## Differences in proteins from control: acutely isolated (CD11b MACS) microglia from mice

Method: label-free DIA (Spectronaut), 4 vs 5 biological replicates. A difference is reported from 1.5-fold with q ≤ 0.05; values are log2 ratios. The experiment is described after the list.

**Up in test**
{"gene": "Ttyh3", "protein": "Protein tweety homolog 3", "log2 ratio": "+4.7", "q": "2e-05"}
{"gene": "Pttg1ip", "protein": "Pituitary tumor-transforming gene 1 protein-interacting protein", "log2 ratio": "+3.8", "q": "2e-07"}
{"gene": "Psap", "protein": "Prosaposin", "log2 ratio": "+2.0", "q": 0.0006}
{"gene": "Fabp5", "protein": "Fatty acid-binding protein 5", "log2 ratio": "+1.8", "q": 0.01}
{"gene": "Itgax", "protein": "Integrin alpha-X", "log2 ratio": "+1.8", "q": 0.02}
{"gene": "Vim", "protein": "Vimentin", "log2 ratio": "+1.7", "q": 0.0004}
{"gene": "P2rx4", "protein": "P2X purinoceptor 4", "log2 ratio": "+1.6", "q": 0.0003}
{"gene": "Gpm6a", "protein": "Neuronal membrane glycoprotein M6-a", "log2 ratio": "+1.6", "q": 0.001}
{"gene": "Lgals3", "protein": "Galectin-3", "log2 ratio": "+1.5", "q": 0.003}
{"gene": "Ugt8", "protein": "2-hydroxyacylsphingosine 1-beta-galactosyltransferase", "log2 ratio": "+1.4", "q": 0.04}
{"gene": "Slc36a1", "protein": "Proton-coupled amino acid transporter 1", "log2 ratio": "+1.4", "q": 0.002}
{"gene": "Ass1", "protein": "Argininosuccinate synthase", "log2 ratio": "+1.4", "q": 0.007}
{"gene": "Jup", "protein": "Junction plakoglobin", "log2 ratio": "+1.4", "q": 0.02}
{"gene": "Mcm6", "protein": "DNA replication licensing factor MCM6", "log2 ratio": "+1.3", "q": 0.001}
{"gene": "Apoe", "protein": "Apolipoprotein E", "log2 ratio": "+1.3", "q": 0.001}
{"gene": "Tmem256", "protein": "Transmembrane protein 256", "log2 ratio": "+1.3", "q": 0.002}
{"gene": "Myo5a", "protein": "Unconventional myosin-Va", "log2 ratio": "+1.3", "q": 0.01}
{"gene": "Sdcbp", "protein": "Syntenin-1", "log2 ratio": "+1.3", "q": 0.0003}
{"gene": "Cd68", "protein": "Macrosialin", "log2 ratio": "+1.3", "q": "5e-05"}
{"gene": "Clu", "protein": "Clusterin", "log2 ratio": "+1.2", "q": 0.01}
{"gene": "Tomm20", "protein": "Mitochondrial import receptor subunit TOM20 homolog", "log2 ratio": "+1.2", "q": 0.03}
{"gene": "Mcm5", "protein": "DNA replication licensing factor MCM5", "log2 ratio": "+1.2", "q": 0.0003}
{"gene": "Npc1", "protein": "NPC intracellular cholesterol transporter 1", "log2 ratio": "+1.1", "q": 0.0008}
{"gene": "Gm2a", "protein": "Ganglioside GM2 activator", "log2 ratio": "+1.1", "q": 0.0006}
{"gene": "Plpp3", "protein": "Phospholipid phosphatase 3", "log2 ratio": "+1.1", "q": 0.04}
{"gene": "Stmn1", "protein": "Stathmin", "log2 ratio": "+1.1", "q": 0.0007}
{"gene": "Lamp1", "protein": "Lysosome-associated membrane glycoprotein 1", "log2 ratio": "+1.1", "q": "7e-05"}
{"gene": "Lamp2", "protein": "Lysosome-associated membrane glycoprotein 2", "log2 ratio": "+1.1", "q": "3e-05"}
{"gene": "Cd22", "protein": "B-cell receptor CD22", "log2 ratio": "+1.1", "q": 0.02}
{"gene": "Glmp", "protein": "Glycosylated lysosomal membrane protein", "log2 ratio": "+1.1", "q": 0.004}
{"gene": "Clec7a", "protein": "C-type lectin domain family 7 member A", "log2 ratio": "+1.1", "q": 0.01}
{"gene": "Prmt3", "protein": "Protein arginine N-methyltransferase 3", "log2 ratio": "+1.1", "q": 0.02}
{"gene": "Spock2", "protein": "Testican-2", "log2 ratio": "+1.1", "q": 0.0004}
{"gene": "Mcm3", "protein": "DNA replication licensing factor MCM3", "log2 ratio": "+1.1", "q": 0.02}
{"gene": "Ptn", "protein": "Pleiotrophin", "log2 ratio": "+1.1", "q": 0.02}
{"gene": "Mcm7", "protein": "DNA replication licensing factor MCM7", "log2 ratio": "+1.0", "q": 0.007}
{"gene": "Mcm4", "protein": "DNA replication licensing factor MCM4", "log2 ratio": "+1.0", "q": 0.005}
{"gene": "Ctsz", "protein": "Cathepsin Z", "log2 ratio": "+1.0", "q": 0.0003}
{"gene": "Lancl2", "protein": "LanC-like protein 2", "log2 ratio": "+1.0", "q": 0.04}
{"gene": "Lgals3bp", "protein": "Galectin-3-binding protein", "log2 ratio": "+1.0", "q": 0.008}
{"gene": "Syp", "protein": "Synaptophysin", "log2 ratio": "+1.0", "q": 0.006}
{"gene": "Hexb", "protein": "Beta-hexosaminidase subunit beta", "log2 ratio": "+1.0", "q": 0.0002}
{"gene": "Crym", "protein": "Ketimine reductase mu-crystallin", "log2 ratio": "+1.0", "q": 0.03}
{"gene": "Aldh1b1", "protein": "Aldehyde dehydrogenase X, mitochondrial", "log2 ratio": "+1.0", "q": 0.005}
{"gene": "Gusb", "protein": "Beta-glucuronidase", "log2 ratio": "+1.0", "q": 0.0004}
{"gene": "Sparcl1", "protein": "SPARC-like protein 1", "log2 ratio": "+1.0", "q": 0.02}
{"gene": "App", "protein": "Amyloid-beta precursor protein", "log2 ratio": "+1.0", "q": 0.01}
{"gene": "Abcb6", "protein": "ATP-binding cassette sub-family B member 6", "log2 ratio": "+1.0", "q": 0.0008}
{"gene": "Hexa", "protein": "Beta-hexosaminidase subunit alpha", "log2 ratio": "+1.0", "q": 0.0003}
{"gene": "Ctsh", "protein": "Pro-cathepsin H", "log2 ratio": "+1.0", "q": 0.001}
{"gene": "Lyz2", "protein": "Lysozyme C-2", "log2 ratio": "+0.9", "q": 0.02}
{"gene": "Fuca1", "protein": "Tissue alpha-L-fucosidase", "log2 ratio": "+0.9", "q": 0.005}
{"gene": "Acp2", "protein": "Lysosomal acid phosphatase", "log2 ratio": "+0.9", "q": 0.0005}
{"gene": "Syngr3", "protein": "Synaptogyrin-3", "log2 ratio": "+0.9", "q": 0.04}
{"gene": "Slc2a8", "protein": "Solute carrier family 2, facilitated glucose transporter member 8", "log2 ratio": "+0.9", "q": 0.02}
{"gene": "Serinc1", "protein": "Serine incorporator 1", "log2 ratio": "+0.9", "q": 0.0004}
{"gene": "Glb1", "protein": "Beta-galactosidase", "log2 ratio": "+0.9", "q": 0.0004}
{"gene": "Dhfr", "protein": "Dihydrofolate reductase", "log2 ratio": "+0.9", "q": 0.004}
{"gene": "Siae", "protein": "Sialate O-acetylesterase", "log2 ratio": "+0.9", "q": 0.02}
{"gene": "Slc37a2", "protein": "Glucose-6-phosphate exchanger SLC37A2", "log2 ratio": "+0.9", "q": 0.0008}
{"gene": "Oas1a", "protein": "2'-5'-oligoadenylate synthase 1A", "log2 ratio": "+0.9", "q": 0.004}
{"gene": "Gpr37l1", "protein": "G-protein coupled receptor 37-like 1", "log2 ratio": "+0.9", "q": 0.02}
{"gene": "Dram2", "protein": "DNA damage-regulated autophagy modulator protein 2", "log2 ratio": "+0.9", "q": 0.002}
{"gene": "Gla", "protein": "Alpha-galactosidase A", "log2 ratio": "+0.9", "q": 0.04}
{"gene": "Slc6a6", "protein": "Sodium- and chloride-dependent taurine transporter", "log2 ratio": "+0.8", "q": 0.05}
{"gene": "Ifit2", "protein": "Interferon-induced protein with tetratricopeptide repeats 2", "log2 ratio": "+0.8", "q": 0.01}
{"gene": "Abcb8", "protein": "Mitochondrial potassium channel ATP-binding subunit", "log2 ratio": "+0.8", "q": 0.03}
{"gene": "Spns1", "protein": "Protein spinster homolog 1", "log2 ratio": "+0.8", "q": 0.001}
{"gene": "Slc15a4", "protein": "Solute carrier family 15 member 4", "log2 ratio": "+0.8", "q": 0.0004}
{"gene": "Tmem106b", "protein": "Transmembrane protein 106B", "log2 ratio": "+0.8", "q": 0.001}
{"gene": "Vat1", "protein": "Synaptic vesicle membrane protein VAT-1 homolog", "log2 ratio": "+0.8", "q": 0.01}
{"gene": "Xdh", "protein": "Xanthine dehydrogenase/oxidase", "log2 ratio": "+0.8", "q": 0.01}
{"gene": "Clstn1", "protein": "Calsyntenin-1", "log2 ratio": "+0.8", "q": 0.01}
{"gene": "Akr1c13", "protein": "Aldo-keto reductase family 1 member C13", "log2 ratio": "+0.8", "q": 0.05}
{"gene": "Lamtor4", "protein": "Ragulator complex protein LAMTOR4", "log2 ratio": "+0.8", "q": 0.02}
{"gene": "Tpm4", "protein": "Tropomyosin alpha-4 chain", "log2 ratio": "+0.8", "q": 0.005}
{"gene": "Ncstn", "protein": "Nicastrin", "log2 ratio": "+0.8", "q": 0.002}
{"gene": "Atp6v0d1", "protein": "V-type proton ATPase subunit d 1", "log2 ratio": "+0.8", "q": 0.002}
{"gene": "H1-5", "protein": "Histone H1.5", "log2 ratio": "+0.8", "q": 0.004}
{"gene": "Slc16a3", "protein": "Monocarboxylate transporter 4", "log2 ratio": "+0.8", "q": 0.006}
{"gene": "Plpp1", "protein": "Phospholipid phosphatase 1", "log2 ratio": "+0.8", "q": 0.004}
{"gene": "Gda", "protein": "Guanine deaminase", "log2 ratio": "+0.7", "q": 0.03}
{"gene": "Ankh", "protein": "Mineralization regulator ANKH", "log2 ratio": "+0.7", "q": 0.01}
{"gene": "Tmem104", "protein": "Transmembrane protein 104", "log2 ratio": "+0.7", "q": 0.001}
{"gene": "Fuca2", "protein": "Plasma alpha-L-fucosidase", "log2 ratio": "+0.7", "q": 0.02}
{"gene": "Ttyh1", "protein": "Protein tweety homolog 1", "log2 ratio": "+0.7", "q": 0.03}
{"gene": "Anxa2", "protein": "Annexin A2", "log2 ratio": "+0.7", "q": 0.01}
{"gene": "Flna", "protein": "Filamin-A", "log2 ratio": "+0.7", "q": 0.05}
{"gene": "Dab2", "protein": "Disabled homolog 2", "log2 ratio": "+0.7", "q": 0.001}
{"gene": "Ifit3", "protein": "Interferon-induced protein with tetratricopeptide repeats 3", "log2 ratio": "+0.7", "q": 0.008}
{"gene": "Tpp1", "protein": "Tripeptidyl-peptidase 1", "log2 ratio": "+0.7", "q": 0.01}
{"gene": "Nceh1", "protein": "Neutral cholesterol ester hydrolase 1", "log2 ratio": "+0.7", "q": 0.003}
{"gene": "Cd151", "protein": "CD151 antigen", "log2 ratio": "+0.7", "q": 0.03}
{"gene": "Clec10a", "protein": "C-type lectin domain family 10 member A", "log2 ratio": "+0.7", "q": 0.01}
{"gene": "C3ar1", "protein": "C3a anaphylatoxin chemotactic receptor", "log2 ratio": "+0.7", "q": 0.004}
{"gene": "Cpe", "protein": "Carboxypeptidase E", "log2 ratio": "+0.7", "q": 0.03}
{"gene": "Stom", "protein": "Stomatin", "log2 ratio": "+0.7", "q": 0.002}
{"gene": "Ifi30", "protein": "Gamma-interferon-inducible lysosomal thiol reductase", "log2 ratio": "+0.7", "q": 0.007}
{"gene": "Rap2b", "protein": "Ras-related protein Rap-2b", "log2 ratio": "+0.7", "q": 0.003}
{"gene": "Fahd1", "protein": "Oxaloacetate tautomerase FAHD1, mitochondrial", "log2 ratio": "+0.7", "q": 0.04}
{"gene": "Sidt2", "protein": "SID1 transmembrane family member 2", "log2 ratio": "+0.7", "q": 0.01}
{"gene": "Sppl2a", "protein": "Signal peptide peptidase-like 2A", "log2 ratio": "+0.7", "q": 0.03}
{"gene": "Elmo2", "protein": "Engulfment and cell motility protein 2", "log2 ratio": "+0.7", "q": 0.02}
{"gene": "Mpeg1", "protein": "Macrophage-expressed gene 1 protein", "log2 ratio": "+0.7", "q": 0.003}
{"gene": "Atp6v1h", "protein": "V-type proton ATPase subunit H", "log2 ratio": "+0.6", "q": 0.006}
{"gene": "Mfsd1", "protein": "Lysosomal dipeptide transporter MFSD1", "log2 ratio": "+0.6", "q": 0.03}
{"gene": "Mrc1", "protein": "Macrophage mannose receptor 1", "log2 ratio": "+0.6", "q": 0.03}
{"gene": "Lrp1", "protein": "Prolow-density lipoprotein receptor-related protein 1", "log2 ratio": "+0.6", "q": 0.002}
{"gene": "Cmpk2", "protein": "UMP-CMP kinase 2, mitochondrial", "log2 ratio": "+0.6", "q": 0.01}
{"gene": "Acaca", "protein": "Acetyl-CoA carboxylase 1", "log2 ratio": "+0.6", "q": 0.04}
{"gene": "Isg15", "protein": "Ubiquitin-like protein ISG15", "log2 ratio": "+0.6", "q": 0.002}
{"gene": "Cx3cl1", "protein": "Fractalkine", "log2 ratio": "+0.6", "q": 0.01}
{"gene": "Tlr2", "protein": "Toll-like receptor 2", "log2 ratio": "+0.6", "q": 0.004}
{"gene": "Gns", "protein": "N-acetylglucosamine-6-sulfatase", "log2 ratio": "+0.6", "q": 0.0008}
{"gene": "Slc35f6", "protein": "Solute carrier family 35 member F6", "log2 ratio": "+0.6", "q": 0.005}
{"gene": "Cdkn2c", "protein": "Cyclin-dependent kinase 4 inhibitor C", "log2 ratio": "+0.6", "q": 0.04}
{"gene": "Atp1b3", "protein": "Sodium/potassium-transporting ATPase subunit beta-3", "log2 ratio": "+0.6", "q": 0.02}
{"gene": "Sqstm1", "protein": "Sequestosome-1", "log2 ratio": "+0.6", "q": 0.005}
{"gene": "Rcn1", "protein": "Reticulocalbin-1", "log2 ratio": "+0.6", "q": 0.04}
{"gene": "Stk11ip", "protein": "Serine/threonine-protein kinase 11-interacting protein", "log2 ratio": "+0.6", "q": 0.01}
{"gene": "Hmox1", "protein": "Heme oxygenase 1", "log2 ratio": "+0.6", "q": 0.009}
{"gene": "Bst2", "protein": "Bone marrow stromal antigen 2", "log2 ratio": "+0.6", "q": 0.006}

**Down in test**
{"symbol": "Mmaa", "protein": "Methylmalonic aciduria type A homolog, mitochondrial", "log2 ratio": -2.4, "q": 0.002}
{"symbol": "Neu4", "protein": "Sialidase-4", "log2 ratio": -1.6, "q": 0.001}
{"symbol": "Naaa", "protein": "N-acylethanolamine-hydrolyzing acid amidase", "log2 ratio": -1.4, "q": "5e-05"}
{"symbol": "Gja1", "protein": "Gap junction alpha-1 protein", "log2 ratio": -1.2, "q": 0.001}
{"symbol": "Nfia", "protein": "Nuclear factor 1 A-type", "log2 ratio": -1.0, "q": 0.0008}
{"symbol": "Znf691", "protein": "Zinc finger protein 691", "log2 ratio": -0.9, "q": 0.03}
{"symbol": "Leo1", "protein": "RNA polymerase-associated protein LEO1", "log2 ratio": -0.9, "q": 0.006}
{"symbol": "Fli1", "protein": "Friend leukemia integration 1 transcription factor", "log2 ratio": -0.9, "q": 0.0006}
{"symbol": "Nedd8", "protein": "Ubiquitin-like protein NEDD8", "log2 ratio": -0.9, "q": 0.02}
{"symbol": "Smpd1", "protein": "Sphingomyelin phosphodiesterase", "log2 ratio": -0.9, "q": 0.002}
{"symbol": "Cstf2t", "protein": "Cleavage stimulation factor subunit 2 tau variant", "log2 ratio": -0.8, "q": 0.02}
{"symbol": "Iws1", "protein": "Protein IWS1 homolog", "log2 ratio": -0.8, "q": 0.002}
{"symbol": "Hmga1", "protein": "High mobility group protein HMG-I/HMG-Y", "log2 ratio": -0.8, "q": 0.02}
{"symbol": "Znf652", "protein": "Zinc finger protein 652", "log2 ratio": -0.8, "q": 0.03}
{"symbol": "Hpgd", "protein": "15-hydroxyprostaglandin dehydrogenase [NAD(+)]", "log2 ratio": -0.8, "q": 0.03}
{"symbol": "Nr3c1", "protein": "Glucocorticoid receptor", "log2 ratio": -0.8, "q": 0.001}
{"symbol": "Mrto4", "protein": "mRNA turnover protein 4 homolog", "log2 ratio": -0.8, "q": 0.02}
{"symbol": "Rprd2", "protein": "Regulation of nuclear pre-mRNA domain-containing protein 2", "log2 ratio": -0.8, "q": 0.001}
{"symbol": "Sall1", "protein": "Sal-like protein 1", "log2 ratio": -0.7, "q": 0.004}
{"symbol": "Mlxipl", "protein": "Carbohydrate-responsive element-binding protein", "log2 ratio": -0.7, "q": 0.004}
{"symbol": "Hnrnpul1", "protein": "Heterogeneous nuclear ribonucleoprotein U-like protein 1", "log2 ratio": -0.7, "q": 0.009}
{"symbol": "Cmas", "protein": "N-acylneuraminate cytidylyltransferase", "log2 ratio": -0.7, "q": 0.001}
{"symbol": "Rnf20", "protein": "E3 ubiquitin-protein ligase BRE1A", "log2 ratio": -0.7, "q": 0.007}
{"symbol": "Kat7", "protein": "Histone acetyltransferase KAT7", "log2 ratio": -0.7, "q": 0.03}
{"symbol": "Pcif1", "protein": "mRNA (2'-O-methyladenosine-N(6)-)-methyltransferase", "log2 ratio": -0.7, "q": 0.004}
{"symbol": "Rbbp6", "protein": "E3 ubiquitin-protein ligase RBBP6", "log2 ratio": -0.7, "q": 0.02}
{"symbol": "U2af2", "protein": "Splicing factor U2AF 65 kDa subunit", "log2 ratio": -0.7, "q": 0.002}
{"symbol": "Prpf38b", "protein": "Pre-mRNA-splicing factor 38B", "log2 ratio": -0.7, "q": 0.01}
{"symbol": "Rbm7", "protein": "RNA-binding protein 7", "log2 ratio": -0.7, "q": 0.002}
{"symbol": "Rbm26", "protein": "RNA-binding protein 26", "log2 ratio": -0.7, "q": 0.004}
{"symbol": "Rxrb", "protein": "Retinoic acid receptor RXR-beta", "log2 ratio": -0.7, "q": 0.009}
{"symbol": "Ptgr3", "protein": "Prostaglandin reductase-3", "log2 ratio": -0.7, "q": 0.0008}
{"symbol": "Snrnp27", "protein": "U4/U6.U5 small nuclear ribonucleoprotein 27 kDa protein", "log2 ratio": -0.7, "q": 0.01}
{"symbol": "Foxk1", "protein": "Forkhead box protein K1", "log2 ratio": -0.7, "q": 0.003}
{"symbol": "Wbp11", "protein": "WW domain-binding protein 11", "log2 ratio": -0.7, "q": 0.002}
{"symbol": "Nup160", "protein": "Nuclear pore complex protein Nup160", "log2 ratio": -0.7, "q": 0.0004}
{"symbol": "Wdr33", "protein": "pre-mRNA 3' end processing protein WDR33", "log2 ratio": -0.6, "q": 0.002}
{"symbol": "Dcps", "protein": "m7GpppX diphosphatase", "log2 ratio": -0.6, "q": 0.001}
{"symbol": "Gtf2i", "protein": "General transcription factor II-I", "log2 ratio": -0.6, "q": 0.002}
{"symbol": "Tcof1", "protein": "Treacle protein", "log2 ratio": -0.6, "q": 0.003}
{"symbol": "Gatad2b", "protein": "Transcriptional repressor p66-beta", "log2 ratio": -0.6, "q": 0.0005}
{"symbol": "Papola", "protein": "Poly(A) polymerase alpha", "log2 ratio": -0.6, "q": 0.002}
{"symbol": "Cyhr1", "protein": "Cysteine and histidine-rich protein 1", "log2 ratio": -0.6, "q": 0.01}
{"symbol": "Sub1", "protein": "Activated RNA polymerase II transcriptional coactivator p15", "log2 ratio": -0.6, "q": 0.01}
{"symbol": "Hmgn5", "protein": "High mobility group nucleosome-binding domain-containing protein 5", "log2 ratio": -0.6, "q": 0.05}
{"symbol": "Paf1", "protein": "RNA polymerase II-associated factor 1 homolog", "log2 ratio": -0.6, "q": 0.01}
{"symbol": "Gtf3c1", "protein": "General transcription factor 3C polypeptide 1", "log2 ratio": -0.6, "q": 0.03}
{"symbol": "Tle3", "protein": "Transducin-like enhancer protein 3", "log2 ratio": -0.6, "q": 0.001}
{"symbol": "Rbm5", "protein": "RNA-binding protein 5", "log2 ratio": -0.6, "q": 0.01}
{"symbol": "Hdgf", "protein": "Hepatoma-derived growth factor", "log2 ratio": -0.6, "q": 0.03}
{"symbol": "Chd4", "protein": "Chromodomain-helicase-DNA-binding protein 4", "log2 ratio": -0.6, "q": 0.003}
{"symbol": "Eed", "protein": "Polycomb protein EED", "log2 ratio": -0.6, "q": 0.04}
{"symbol": "Mef2c", "protein": "Myocyte-specific enhancer factor 2C", "log2 ratio": -0.6, "q": 0.007}
{"symbol": "Upk1b", "protein": "Uroplakin-1b", "log2 ratio": -0.6, "q": 0.04}
{"symbol": "Cpsf4", "protein": "Cleavage and polyadenylation specificity factor subunit 4", "log2 ratio": -0.6, "q": 0.03}
{"symbol": "Tcea1", "protein": "Transcription elongation factor A protein 1", "log2 ratio": -0.6, "q": 0.004}
{"symbol": "Rcor1", "protein": "REST corepressor 1", "log2 ratio": -0.6, "q": 0.03}
{"symbol": "Ints9", "protein": "Integrator complex subunit 9", "log2 ratio": -0.6, "q": 0.03}

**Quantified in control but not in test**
{"gene": "Cln3", "protein": "Battenin", "replicates detected": "5/5"}

What differed: Cln3Δex7/8 homozygous vs control, at 12 months of age. Microglia were sorted with CD11b beads from the brains of 12-month-old mice homozygous for Cln3Δex7/8 and from wild-type or heterozygous littermates. Cln3Δex7/8 removes exons 7 and 8 of CLN3, which encodes battenin, a lysosomal membrane protein. It models juvenile Batten disease, in which lysosomal storage material builds up and neuroinflammation begins early.

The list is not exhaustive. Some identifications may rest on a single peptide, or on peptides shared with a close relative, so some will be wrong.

Battenin was detected only in control cells. Higher in mutant microglia are lysosomal and lipid-handling proteins such as prosaposin, Npc1, Lamp1, Cd68 and apolipoprotein E, with Itgax, galectin-3, clusterin and Fabp5, which typify disease-associated microglia. The homeostatic regulator Sall1 is lower. A few oligodendrocyte or neuronal proteins (Ugt8, Gpm6a) are higher, which may reflect engulfed debris rather than microglial expression.